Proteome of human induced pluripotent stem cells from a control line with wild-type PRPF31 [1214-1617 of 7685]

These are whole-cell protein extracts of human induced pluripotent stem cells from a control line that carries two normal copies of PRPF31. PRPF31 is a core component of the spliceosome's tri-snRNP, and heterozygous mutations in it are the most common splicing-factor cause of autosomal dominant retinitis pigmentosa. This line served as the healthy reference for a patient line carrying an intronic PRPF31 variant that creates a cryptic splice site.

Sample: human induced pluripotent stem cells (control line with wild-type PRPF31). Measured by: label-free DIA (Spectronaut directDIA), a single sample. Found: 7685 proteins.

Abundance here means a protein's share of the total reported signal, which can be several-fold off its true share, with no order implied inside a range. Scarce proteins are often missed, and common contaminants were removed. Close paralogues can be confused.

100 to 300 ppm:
  ACO2 – Aconitate hydratase, mitochondrial
  ACTBL2 – Beta-actin-like protein 2
  AFG3L2 – Mitochondrial inner membrane m-AAA protease component AFG3L2
  AHCYL1 – S-adenosylhomocysteine hydrolase-like protein 1
  ALDOC – Fructose-bisphosphate aldolase C
  ALPL – Alkaline phosphatase, tissue-nonspecific isozyme
  ARL3 – ADP-ribosylation factor-like protein 3
  ATAD3B – ATPase family AAA domain-containing protein 3B
  BCLAF1 – Bcl-2-associated transcription factor 1
  CAPZA2 – F-actin-capping protein subunit alpha-2
  CD63 – CD63 antigen
  CDK11B – Cyclin-dependent kinase 11B
  CLINT1 – Clathrin interactor 1
  CNOT1 – CCR4-NOT transcription complex subunit 1
  COPS2 – COP9 signalosome complex subunit 2
  COPS4 – COP9 signalosome complex subunit 4
  COPS6 – COP9 signalosome complex subunit 6
  COPS8 – COP9 signalosome complex subunit 8
  CORO1C – Coronin-1C
  CRABP1 – Cellular retinoic acid-binding protein 1
  CSNK1A1 – Casein kinase I isoform alpha
  CSTF2 – Cleavage stimulation factor subunit 2
  DNAJB11 – DnaJ homolog subfamily B member 11
  DYNC1LI1 – Cytoplasmic dynein 1 light intermediate chain 1
  DYNLL2 – Dynein light chain 2, cytoplasmic
  EIF1B – Eukaryotic translation initiation factor 1b
  EMC1 – ER membrane protein complex subunit 1
  ENSA – Alpha-endosulfine
  ESYT1 – Extended synaptotagmin-1
  FAM98B – Protein FAM98B
  FBLIM1 – Filamin-binding LIM protein 1
  FXR2 – RNA-binding protein FXR2
  GFM1 – Elongation factor G, mitochondrial
  GNAS – Guanine nucleotide-binding protein G(s) subunit alpha isoforms XLas
  HABP2 – Factor VII-activating protease
  HCCS – Holocytochrome c-type synthase
  HSPB1 – Heat shock protein beta-1
  IMP4 – U3 small nucleolar ribonucleoprotein protein IMP4
  KIF2A – Kinesin-like protein KIF2A
  LGALS1 – Galectin-1
  MRPS2 – Small ribosomal subunit protein uS2m
  MRPS28 – Small ribosomal subunit protein bS1m
  NANS – N-acetylneuraminate-9-phosphate synthase
  NCBP1 – Nuclear cap-binding protein subunit 1
  NCLN – BOS complex subunit NCLN
  NDUFA8 – NADH dehydrogenase [ubiquinone] 1 alpha subcomplex subunit 8
  NOP16 – Nucleolar protein 16
  NPM3 – Nucleoplasmin-3
  NUCB1 – Nucleobindin-1
  NUP107 – Nuclear pore complex protein Nup107
  NUP98 – Nuclear pore complex protein Nup98-Nup96
  NXN – Nucleoredoxin
  PALS2 – Protein PALS2
  PCNP – PEST proteolytic signal-containing nuclear protein
  PDCL3 – Phosducin-like protein 3
  PEPD – Xaa-Pro dipeptidase
  PLAA – Phospholipase A-2-activating protein
  PPIH – Peptidyl-prolyl cis-trans isomerase H
  PPM1B – Protein phosphatase 1B
  PREP – Prolyl endopeptidase
  PRPF3 – U4/U6 small nuclear ribonucleoprotein Prp3
  PSME2 – Proteasome activator complex subunit 2
  PUS7 – Pseudouridylate synthase 7 homolog
  PWP1 – Periodic tryptophan protein 1 homolog
  RAB2A – Ras-related protein Rab-2A
  RAB33B – Ras-related protein Rab-33B
  RAP2C – Ras-related protein Rap-2c
  RBM25 – RNA-binding protein 25
  REXO2 – Oligoribonuclease, mitochondrial
  RFC3 – Replication factor C subunit 3
  RO60 – RNA-binding protein RO60
  RRAS2 – Ras-related protein R-Ras2
  RRP1 – Ribosomal RNA processing protein 1 homolog A
  RRP9 – U3 small nucleolar RNA-interacting protein 2
  SALL2 – Sal-like protein 2
  SART3 – Spliceosome associated factor 3, U4/U6 recycling protein
  SCO1 – Protein SCO1 homolog, mitochondrial
  SDHA – Succinate dehydrogenase [ubiquinone] flavoprotein subunit, mitochondrial
  SEC63 – Translocation protein SEC63 homolog
  SH3GL2 – Endophilin-A1
  SLC25A11 – Mitochondrial 2-oxoglutarate/malate carrier protein
  SMC4 – Structural maintenance of chromosomes protein 4
  SNX3 – Sorting nexin-3
  SORD – Sorbitol dehydrogenase
  SRP68 – Signal recognition particle subunit SRP68
  SUCLA2 – Succinate--CoA ligase [ADP-forming] subunit beta, mitochondrial
  TM9SF2 – Transmembrane 9 superfamily member 2
  TMEM109 – Voltage-gated monoatomic cation channel TMEM109
  TNPO3 – Transportin-3
  TOMM34 – Mitochondrial import receptor subunit TOM34
  TRMT10C – tRNA methyltransferase 10 homolog C
  TSR1 – Pre-rRNA-processing protein TSR1 homolog
  UBR4 – E3 ubiquitin-protein ligase UBR4
  USP10 – Ubiquitin carboxyl-terminal hydrolase 10
  VAPA – Vesicle-associated membrane protein-associated protein A
  XPO5 – Exportin-5
  ZC3H15 – Zinc finger CCCH domain-containing protein 15

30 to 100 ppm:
  AAMP – Angio-associated migratory cell protein
  ABCF2 – ATP-binding cassette sub-family F member 2
  ACADM – Medium-chain specific acyl-CoA dehydrogenase, mitochondrial
  ACAT1 – Acetyl-CoA acetyltransferase, mitochondrial
  ACOT9 – Acyl-coenzyme A thioesterase 9, mitochondrial
  ACTR3B – Actin-related protein 3B
  ADD2 – Beta-adducin
  ALDH3A2 – Aldehyde dehydrogenase family 3 member A2
  ANXA11 – Annexin A11
  AP1S2 – AP-1 complex subunit sigma-2
  AP3B1 – AP-3 complex subunit beta-1
  APOO – MICOS complex subunit MIC26
  ARF5 – ADP-ribosylation factor 5
  ARFIP1 – Arfaptin-1
  ARG2 – Arginase-2, mitochondrial
  ARMT1 – Damage-control phosphatase ARMT1
  ARPC5 – Actin-related protein 2/3 complex subunit 5
  ATP6V1B2 – V-type proton ATPase subunit B, brain isoform
  ATXN2 – Ataxin-2
  BLMH – Bleomycin hydrolase
  BMS1 – Ribosome biogenesis protein BMS1 homolog
  BRD4 – Bromodomain-containing protein 4
  BUD31 – Protein BUD31 homolog
  CARM1 – Histone-arginine methyltransferase CARM1
  CASK – Peripheral plasma membrane protein CASK
  CCAR1 – Cell division cycle and apoptosis regulator protein 1
  CCDC124 – Coiled-coil domain-containing protein 124
  CCDC47 – PAT complex subunit CCDC47
  CCT6B – T-complex protein 1 subunit zeta-2
  CDC73 – Parafibromin
  CHD7 – Chromodomain-helicase-DNA-binding protein 7
  CHERP – Calcium homeostasis endoplasmic reticulum protein
  CHLSN – Protein cholesin
  CLUH – Clustered mitochondria protein homolog
  COPG2 – Coatomer subunit gamma-2
  COX6B1 – Cytochrome c oxidase subunit 6B1
  CPNE3 – Copine-3
  CPNE8 – Copine-8
  CPSF1 – Cleavage and polyadenylation specificity factor subunit 1
  CPSF2 – Cleavage and polyadenylation specificity factor subunit 2
  CPSF3 – Cleavage and polyadenylation specificity factor subunit 3
  CPVL – Probable serine carboxypeptidase CPVL
  CRTAP – Cartilage-associated protein
  CSNK2A2 – Casein kinase II subunit alpha'
  CSTF1 – Cleavage stimulation factor subunit 1
  CSTF3 – Cleavage stimulation factor subunit 3
  CUL1 – Cullin-1
  CUL3 – Cullin-3
  CXADR – Coxsackievirus and adenovirus receptor
  CYFIP1 – Cytoplasmic FMR1-interacting protein 1
  CZIB – CXXC motif containing zinc binding protein
  DAD1 – Dolichyl-diphosphooligosaccharide--protein glycosyltransferase subunit DAD1
  DAP3 – Small ribosomal subunit protein mS29
  DCAF13 – DDB1- and CUL4-associated factor 13
  DCUN1D5 – DCN1-like protein 5
  DDX23 – Probable ATP-dependent RNA helicase DDX23
  DDX47 – Probable ATP-dependent RNA helicase DDX47
  DDX54 – ATP-dependent RNA helicase DDX54
  DENR – Density-regulated protein
  DFFA – DNA fragmentation factor subunit alpha
  DHX30 – ATP-dependent RNA helicase DHX30
  DIAPH1 – Protein diaphanous homolog 1
  DIMT1 – Dimethyladenosine transferase
  DIS3 – Exosome complex exonuclease RRP44
  DNAAF5 – Dynein axonemal assembly factor 5
  DNAJC11 – DnaJ homolog subfamily C member 11
  DPPA4 – Developmental pluripotency-associated protein 4
  ECE1 – Endothelin-converting enzyme 1
  ECI1 – Enoyl-CoA delta isomerase 1, mitochondrial
  EHD4 – EH domain-containing protein 4
  EIF2A – Eukaryotic translation initiation factor 2A
  EIF2B1 – Translation initiation factor eIF2B subunit alpha
  EIF4G3 – Eukaryotic translation initiation factor 4 gamma 3
  ELAC2 – Zinc phosphodiesterase ELAC protein 2
  ELOC – Elongin-C
  EMC2 – ER membrane protein complex subunit 2
  ERBB2 – Receptor tyrosine-protein kinase erbB-2
  ERG28 – Ergosterol biosynthetic protein 28 homolog
  EXOSC2 – Exosome complex component RRP4
  EXOSC4 – Exosome complex component RRP41
  EXOSC8 – Exosome complex component RRP43
  EXOSC9 – Exosome complex component RRP45
  FAF2 – FAS-associated factor 2
  FAM3C – Protein FAM3C
  FLOT1 – Flotillin-1
  FNBP1L – Formin-binding protein 1-like
  FSD1 – Fibronectin type III and SPRY domain-containing protein 1
  GALNT2 – Polypeptide N-acetylgalactosaminyltransferase 2
  GALNT7 – N-acetylgalactosaminyltransferase 7
  GAR1 – H/ACA ribonucleoprotein complex subunit 1
  GATAD2A – Transcriptional repressor p66-alpha
  GCDH – Glutaryl-CoA dehydrogenase, mitochondrial
  GEMIN5 – Gem-associated protein 5
  GGCT – Gamma-glutamylcyclotransferase
  GGH – Gamma-glutamyl hydrolase
  GHITM – Growth hormone-inducible transmembrane protein
  GLMN – Glomulin
  GNAI3 – Guanine nucleotide-binding protein G(i) subunit alpha-3
  GNL2 – Nucleolar GTP-binding protein 2
  GPKOW – G-patch domain and KOW motifs-containing protein
  GSPT2 – Eukaryotic peptide chain release factor GTP-binding subunit ERF3B
  GTF2F2 – General transcription factor IIF subunit 2
  GTF2H2C – General transcription factor IIH subunit 2-like protein
  GTPBP1 – GTP-binding protein 1
  H1-10 – Histone H1.10
  H1-4 – Histone H1.4
  HAT1 – Histone acetyltransferase type B catalytic subunit
  HCFC2 – Host cell factor 2
  HELLS – Lymphoid-specific helicase
  HEXB – Beta-hexosaminidase subunit beta
  HP1BP3 – Heterochromatin protein 1-binding protein 3
  HTATSF1 – 17S U2 SnRNP complex component HTATSF1
  IDI1 – Isopentenyl-diphosphate Delta-isomerase 1
  IFITM3 – Interferon-induced transmembrane protein 3
  IGBP1 – Immunoglobulin-binding protein 1
  IK – Protein Red
  IMP3 – U3 small nucleolar ribonucleoprotein protein IMP3
  IRF3 – Interferon regulatory factor 3
  IRGQ – Immunity-related GTPase family Q protein
  ITGA6 – Integrin alpha-6
  IWS1 – Protein IWS1 homolog
  JUP – Junction plakoglobin
  KDM5D – Lysine-specific demethylase 5D
  KIF1A – Kinesin-like protein KIF1A
  KIF2C – Kinesin-like protein KIF2C
  KLC1 – Kinesin light chain 1
  KLC4 – Kinesin light chain 4
  KYAT3 – Kynurenine--oxoglutarate transaminase 3
  LANCL1 – Glutathione S-transferase LANCL1
  LMAN1 – Protein ERGIC-53
  LOXL2 – Lysyl oxidase homolog 2
  LRPAP1 – Alpha-2-macroglobulin receptor-associated protein
  LSM14B – Protein LSM14 homolog B
  LSM6 – U6 snRNA-associated Sm-like protein LSm6
  MACF1 – Microtubule-actin cross-linking factor 1, isoforms 1/2/3/4/5
  MANF – Mesencephalic astrocyte-derived neurotrophic factor
  MAP1LC3B2/MAP1LC3B – Microtubule-associated protein 1 light chain 3 beta 2
  MAP1S – Microtubule-associated protein 1S
  MAP2K1 – Dual specificity mitogen-activated protein kinase kinase 1
  MCMBP – Mini-chromosome maintenance complex-binding protein
  MFN2 – Mitofusin-2
  MOB1B – MOB kinase activator 1B
  MPDU1 – Mannose-P-dolichol utilization defect 1 protein
  MRPL15 – Large ribosomal subunit protein uL15m
  MRPL17 – Large ribosomal subunit protein bL17m
  MRPL37 – Large ribosomal subunit protein mL37
  MRPL45 – Large ribosomal subunit protein mL45
  MRPL49 – Large ribosomal subunit protein mL49
  MRPL9 – Large ribosomal subunit protein bL9m
  MRPS22 – Small ribosomal subunit protein mS22
  MSMO1 – Methylsterol monooxygenase 1
  MTA1 – Metastasis-associated protein MTA1
  MTCH1 – Mitochondrial carrier homolog 1
  MTCH2 – Mitochondrial carrier homolog 2
  MTDH – Protein LYRIC
  MYEF2 – Myelin expression factor 2
  MYO1B – Unconventional myosin-Ib
  NAA10 – N-alpha-acetyltransferase 10
  NCKAP1 – Nck-associated protein 1
  NCSTN – Nicastrin
  NDUFA10 – NADH dehydrogenase [ubiquinone] 1 alpha subcomplex subunit 10, mitochondrial
  NDUFA2 – NADH dehydrogenase [ubiquinone] 1 alpha subcomplex subunit 2
  NDUFA4 – Cytochrome c oxidase subunit NDUFA4
  NDUFA9 – NADH dehydrogenase [ubiquinone] 1 alpha subcomplex subunit 9, mitochondrial
  NDUFB1 – NADH dehydrogenase [ubiquinone] 1 beta subcomplex subunit 1
  NDUFB11 – NADH dehydrogenase [ubiquinone] 1 beta subcomplex subunit 11, mitochondrial
  NDUFB4 – NADH dehydrogenase [ubiquinone] 1 beta subcomplex subunit 4
  NDUFS1 – NADH-ubiquinone oxidoreductase 75 kDa subunit, mitochondrial
  NDUFS2 – NADH dehydrogenase [ubiquinone] iron-sulfur protein 2, mitochondrial
  NDUFS8 – NADH dehydrogenase [ubiquinone] iron-sulfur protein 8, mitochondrial
  NDUFV1 – NADH dehydrogenase [ubiquinone] flavoprotein 1, mitochondrial
  NES – Nestin
  NHP2 – H/ACA ribonucleoprotein complex subunit 2
  NMT1 – Glycylpeptide N-tetradecanoyltransferase 1
  NOC3L – Nucleolar complex protein 3 homolog
  NOP10 – H/ACA ribonucleoprotein complex subunit 3
  NOP53 – Ribosome biogenesis protein NOP53
  NPLOC4 – Nuclear protein localization protein 4 homolog
  NQO2 – Ribosyldihydronicotinamide dehydrogenase [quinone]
  NSF – Vesicle-fusing ATPase
  NT5DC2 – 5'-nucleotidase domain-containing protein 2
  NTMT1 – N-terminal Xaa-Pro-Lys N-methyltransferase 1
  NTPCR – Cancer-related nucleoside-triphosphatase
  NUDCD1 – NudC domain-containing protein 1
  NUDT11 – Diphosphoinositol polyphosphate phosphohydrolase 3-beta
  NUDT4B – Diphosphoinositol polyphosphate phosphohydrolase NUDT4B
  NUDT5 – ADP-sugar pyrophosphatase
  NUP133 – Nuclear pore complex protein Nup133
  NUP153 – Nuclear pore complex protein Nup153
  NUP210 – Nuclear pore membrane glycoprotein 210
  NUP88 – Nuclear pore complex protein Nup88
  OSTC – Oligosaccharyltransferase complex subunit OSTC
  PACSIN2 – Protein kinase C and casein kinase substrate in neurons protein 2
  PAK1 – Serine/threonine-protein kinase PAK 1
  PCYOX1 – Prenylcysteine oxidase 1
  PDLIM7 – PDZ and LIM domain protein 7
  PEA15 – Astrocytic phosphoprotein PEA-15
  PFKM – ATP-dependent 6-phosphofructokinase, muscle type
  PGM2L1 – Glucose 1,6-bisphosphate synthase
  PGM3 – Phosphoacetylglucosamine mutase
  PITPNB – Phosphatidylinositol transfer protein beta isoform
  PLBD2 – Putative phospholipase B-like 2
  PLPBP – Pyridoxal phosphate homeostasis protein
  POLD1 – DNA polymerase delta catalytic subunit
  POLR1C – DNA-directed RNA polymerases I and III subunit RPAC1
  POLR2B – DNA-directed RNA polymerase II subunit RPB2
  POLR2K – DNA-directed RNA polymerases I, II, and III subunit RPABC4
  POU5F1 – POU domain, class 5, transcription factor 1
  PPP2R5D – Serine/threonine-protein phosphatase 2A 56 kDa regulatory subunit delta isoform
  PRKACB – cAMP-dependent protein kinase catalytic subunit beta
  PRKAR1A – cAMP-dependent protein kinase type I-alpha regulatory subunit
  PRKRA – Interferon-inducible double-stranded RNA-dependent protein kinase activator A
  PRPF4 – U4/U6 small nuclear ribonucleoprotein Prp4
  PRPSAP1 – Phosphoribosyl pyrophosphate synthase-associated protein 1
  PSMG2 – Proteasome assembly chaperone 2
  PTK7 – Inactive tyrosine-protein kinase 7
  PTPN1 – Tyrosine-protein phosphatase non-receptor type 1
  PTRH2 – Peptidyl-tRNA hydrolase 2, mitochondrial
  PUM1 – Pumilio homolog 1
  PYGM – Glycogen phosphorylase, muscle form
  RAB10 – Ras-related protein Rab-10
  RAB21 – Ras-related protein Rab-21
  RAB8A – Ras-related protein Rab-8A
  RBM17 – Splicing factor 45
  RBM4 – RNA-binding protein 4
  RCL1 – RNA 3'-terminal phosphate cyclase-like protein
  RHOT2 – Mitochondrial Rho GTPase 2
  RLIG1 – RNA ligase 1
  RNMT – mRNA cap guanine-N(7) methyltransferase
  RNPEP – Aminopeptidase B
  RPA3 – Replication protein A 14 kDa subunit
  RPL39/RPL39P5 – Large ribosomal subunit protein eL39
  RRS1 – Ribosome biogenesis regulatory protein homolog
  RTN3 – Reticulon-3
  SAP18 – Histone deacetylase complex subunit SAP18
  SCAF4 – SR-related and CTD-associated factor 4
  SCFD1 – Sec1 family domain-containing protein 1
  SEC13 – Protein SEC13 homolog
  SEC23IP – SEC23-interacting protein
  SEC24C – Protein transport protein Sec24C
  SEC62 – Translocation protein SEC62
  SELENOH – Selenoprotein H
  SH3GL1 – Endophilin-A2
  SH3PXD2B – SH3 and PX domain-containing protein 2B
  SLC38A2 – Sodium-coupled neutral amino acid symporter 2
  SMARCD1 – SWI/SNF-related matrix-associated actin-dependent regulator of chromatin subfamily D member 1
  SMARCE1 – SWI/SNF-related matrix-associated actin-dependent regulator of chromatin subfamily E member 1
  SMC2 – Structural maintenance of chromosomes protein 2
  SMNDC1 – Survival of motor neuron-related-splicing factor 30
  SMPD4 – Sphingomyelin phosphodiesterase 4
  SPTLC1 – Serine palmitoyltransferase 1
  SRP54 – Signal recognition particle subunit SRP54
  SRSF5 – Serine/arginine-rich splicing factor 5
  STAG2 – Cohesin subunit SA-2
  STAT1 – Signal transducer and activator of transcription 1-alpha/beta
  STRBP – Spermatid perinuclear RNA-binding protein
  SUPT5H – Transcription elongation factor SPT5
  SYAP1 – Synapse-associated protein 1
  SYPL1 – Synaptophysin-like protein 1
  TBCD – Tubulin-specific chaperone D
  TBRG4 – FAST kinase domain-containing protein 4
  TEX10 – Testis-expressed protein 10
  THOC3 – THO complex subunit 3
  THOP1 – Thimet oligopeptidase
  THUMPD1 – THUMP domain-containing protein 1
  THYN1 – Thymocyte nuclear protein 1
  TIMM50 – Mitochondrial import inner membrane translocase subunit TIM50
  TIMM8B – Mitochondrial import inner membrane translocase subunit Tim8 B
  TJP2 – Tight junction protein 2
  TK1 – Thymidine kinase, cytosolic
  TM9SF3 – Transmembrane 9 superfamily member 3
  TM9SF4 – Transmembrane 9 superfamily member 4
  TMCO1 – Calcium load-activated calcium channel
  TMED2 – Transmembrane emp24 domain-containing protein 2
  TMED7 – Transmembrane emp24 domain-containing protein 7
  TMEM167A – Protein kish-A
  TMEM97 – Sigma intracellular receptor 2
  TMOD3 – Tropomodulin-3
  TNKS1BP1 – 182 kDa tankyrase-1-binding protein
  TPD52L2 – Tumor protein D54
  TUBB3 – Tubulin beta-3 chain
  TXLNG – Gamma-taxilin
  UBA3 – NEDD8-activating enzyme E1 catalytic subunit
  UBE2E2 – Ubiquitin-conjugating enzyme E2 E2
  UBE2O – (E3-independent) E2 ubiquitin-conjugating enzyme
  UBR5 – E3 ubiquitin-protein ligase UBR5
  UBXN1 – UBX domain-containing protein 1
  UCK1 – Uridine-cytidine kinase 1
  UFC1 – Ubiquitin-fold modifier-conjugating enzyme 1
  UFD1 – Ubiquitin recognition factor in ER-associated degradation protein 1
  UGGT1 – UDP-glucose:glycoprotein glucosyltransferase 1
  UHRF1 – E3 ubiquitin-protein ligase UHRF1
  UTP14A – U3 small nucleolar RNA-associated protein 14 homolog A
  UTP15 – U3 small nucleolar RNA-associated protein 15 homolog
  UTP20 – Small subunit processome component 20 homolog
  VPS29 – Vacuolar protein sorting-associated protein 29
  WDR12 – Ribosome biogenesis protein WDR12
  WDR3 – WD repeat-containing protein 3
  XPO7 – Exportin-7
  XPOT – Exportin-T
  YARS2 – Tyrosine--tRNA ligase, mitochondrial
  YKT6 – Synaptobrevin homolog YKT6
  ZC3HAV1 – Zinc finger CCCH-type antiviral protein 1
  ZMYM2 – Zinc finger MYM-type protein 2
  ZNF326 – DBIRD complex subunit ZNF326
  ZNF8 – Zinc finger protein 8
  ZRANB2 – Zinc finger Ran-binding domain-containing protein 2